# Rattus norvegicus Prmt1 Protein arginine N-methyltransferase 1

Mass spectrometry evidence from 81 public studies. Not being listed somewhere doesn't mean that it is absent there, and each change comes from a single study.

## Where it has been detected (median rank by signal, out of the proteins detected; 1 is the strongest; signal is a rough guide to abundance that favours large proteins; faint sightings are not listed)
- thymus  no. 160 of 3800 (1 study)
- heart primordium  no. 270 of 7200 (1 study)
- primitive heart tube  no. 350 of 7100 (1 study)
- INS-1 832/13 cells  no. 240 of 3200 (1 study)
- PC12 cells  no. 280 of 3600 (3 studies, 240 to 400)
- INS-1E cells  no. 370 of 6300 (2 studies, 290 to 460)
- astrocytes  no. 290 of 3700 (1 study)
- cultured neuronal cells  no. 390 of 6300 (1 study)
- RCS cells  no. 440 of 3400 (1 study)
- ovary  no. 400 of 2400 (1 study)
- C6 cells  no. 440 of 1300 (1 study)
- R28 cells  no. 790 of 4200 (1 study)
- neurointermediate lobe of pituitary  no. 1100 of 7400 (2 studies, 850 to 1300)
- cardiac fibroblasts  no. 660 of 2800 (1 study)
- bone marrow mesenchymal stromal cells  no. 1100 of 7300 (1 study)
- NR8383 cells  no. 800 of 3700 (2 studies, 700 to 910)
- testis  no. 800 of 3000 (4 studies, 700 to 880)
- left atrium  no. 1100 of 5600 (1 study)
- oligodendrocyte precursor cells  no. 880 of 3400 (1 study)
- lung  no. 1100 of 5100 (3 studies, 1000 to 1200)
- right atrium  no. 1200 of 5700 (1 study)
- cortical neurons  no. 920 of 3300 (2 studies, 300 to 1500)
- cardiomyocytes  no. 1000 of 3500 (4 studies, 680 to 1200)
- retina  no. 460 of 690 (1 study)
- right ventricle  no. 1300 of 5300 (1 study)
- cerebrospinal fluid  no. 570 of 990 (1 study)
- bronchoalveolar lavage fluid  no. 630 of 1100 (1 study)
- medial prefrontal cortex  no. 1300 of 4500 (1 study)
- lateral septum  no. 1200 of 3800 (1 study)
- prostate  no. 1200 of 3900 (1 study)
- NR8383 macrophages  no. 710 of 1300 (1 study)
- kidney  no. 1400 of 5100 (5 studies, 1400 to 2100)
- nucleus accumbens  no. 1600 of 5900 (2 studies, 1400 to 1700)
- INS-1 cells  no. 1500 of 5000 (1 study)
- skeletal muscle  no. 1100 of 2600 (2 studies, 1000 to 1100)
- spleen  no. 1100 of 2600 (1 study)
- heart ventricle  no. 990 of 2100 (1 study)
- atrial cardiomyocytes  no. 1500 of 4400 (1 study)
- spinal cord  no. 1700 of 5500 (4 studies, 1100 to 2800)
- cardiomyocyte-neuron co-culture  no. 1100 of 2500 (1 study)
- cerebellum molecular layer  no. 1700 of 5100 (1 study)
- left ventricle  no. 1700 of 5400 (1 study)
- hippocampus  no. 1600 of 4600 (8 studies, middle half 1400 to 2100)
- brain  no. 1400 of 3200 (7 studies, 830 to 2200)
- frontal cortex  no. 1900 of 5800 (2 studies, 740 to 3000)
- heart left ventricle  no. 1500 of 3300 (4 studies, 1400 to 2200)
- medial amygdala  no. 1700 of 4500 (1 study)
- colon  no. 1100 of 1800 (1 study)
- cerebellar white matter  no. 2000 of 4900 (1 study)
- glomerulus  no. 2300 of 6200 (1 study)
- heart  no. 2000 of 4400 (5 studies, 1400 to 2300)
- trigeminal ganglion  no. 2100 of 4800 (1 study)
- spermatids  no. 2100 of 4200 (1 study)
- spermatocytes  no. 2300 of 4300 (1 study)
- Sertoli cells  no. 2300 of 4400 (1 study)
- neocortex  no. 2100 of 3300 (1 study)
- liver  no. 2000 of 3000 (4 studies, 1100 to 2800)
- kidney tubules  no. 3200 of 5900 (1 study)
- submandibular gland  no. 3000 of 4700 (1 study)

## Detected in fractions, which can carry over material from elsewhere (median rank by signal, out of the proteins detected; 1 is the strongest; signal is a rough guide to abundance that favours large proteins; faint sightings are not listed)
- INS-1E cells, cytoplasm  no. 350 of 6800 (1 study)
- PC12 cells, culture medium  no. 240 of 1900 (1 study)
- INS-1E cells, nucleus  no. 620 of 9300 (1 study)
- cultured neuronal cells, culture medium  no. 360 of 2900 (1 study)
- liver, microsomes  no. 580 of 5400 (1 study)
- frontal cortex, synaptosomes  no. 990 of 6700 (1 study)
- INS-1E cells, membranes  no. 1400 of 9300 (1 study)

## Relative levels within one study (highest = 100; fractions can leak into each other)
- testis 100, brain 53, lung 51, spleen 42, down to liver 14
- testis 100, skeletal muscle 56, lung 48, kidney 46
- fractions of INS-1E cells: cytoplasm 100, nucleus 67, whole 55, membranes 13

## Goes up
- spinal cord of adult Sprague-Dawley rats; cryoapplication spinal cord injury site vs intact (15 h): 1.6x (n=2)

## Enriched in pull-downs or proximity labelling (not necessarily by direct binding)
- anti-AKAP2 immunoprecipitations from primary rat cardiac fibroblasts; AKAP2 immunoprecipitation vs control IgG: 9.3x (n=3)

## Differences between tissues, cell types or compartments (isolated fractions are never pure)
- Rattus norvegicus; brain vs liver: quantified only in brain (n=3)
- femoral bone tissue of rats; defect callus with scaffold vs contralateral bone, diabetic rats, 21 days: 1.4x lower (n=4)
- Rattus norvegicus INS-1E cells; membrane fraction vs total lysate: 4.6x lower (n=3)
- Rattus norvegicus; tubules vs glomeruli, after ex vivo perifusion: 2.7x lower (n=3)
- heart tissue of rats; left atrium vs left ventricle: 1.9x higher (n=3)
- Rattus norvegicus; liver vs brain: 3.9x lower (n=8, technical repeats)
- Rattus norvegicus; skeletal muscle vs liver, both fresh frozen: 2.7x higher (n=4)
- Rattus norvegicus; testis vs liver, both fresh frozen: 5.1x higher (n=4)
- Rattus norvegicus; testis vs kidney: 2.2x higher (n=4)